# PF3D7_1112900 Uncharacterized protein in Plasmodium falciparum [A0A143ZZU6]

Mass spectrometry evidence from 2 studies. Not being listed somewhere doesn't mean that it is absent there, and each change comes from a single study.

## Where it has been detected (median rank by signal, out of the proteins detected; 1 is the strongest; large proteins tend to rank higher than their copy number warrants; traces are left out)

- stage V gametocytes; rank 1300 of 2300 (1 study)
- cultured cells; rank 2000 of 4100 (1 study)

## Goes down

- Plasmodium falciparum gametocytes in cultured human red blood cells | GD1 knockout vs wild type, day 5 | 3.8x (n=5)
- Plasmodium falciparum IGP2 gametocytes in cultured human red blood cells | DPL deletion vs wild type, day 6 | 8x (n=4)
- Plasmodium falciparum IGP2 gametocytes in cultured human red blood cells | DPL deletion vs wild type, day 9 | 9.5x (n=4)
- Plasmodium falciparum IGP2 gametocytes in cultured human red blood cells | DPL deletion vs wild type, day 12 | 11x (n=4)